**Dmel\CG12883 (IP04131p) in Drosophila melanogaster**

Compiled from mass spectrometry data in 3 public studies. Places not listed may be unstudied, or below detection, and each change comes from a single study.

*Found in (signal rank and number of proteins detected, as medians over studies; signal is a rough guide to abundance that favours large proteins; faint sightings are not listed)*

• larva | #1200 of 5000 (1 study)
• prepupa | #1600 of 6900 (1 study)

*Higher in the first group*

• indirect flight muscles of adult Drosophila melanogaster | salm knockdown vs wild type | 2.2-fold (n=2)

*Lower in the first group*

• dissected guts of adult female Drosophila melanogaster | P. entomophila infection (16 h) vs uninfected | 1.7-fold (n=5)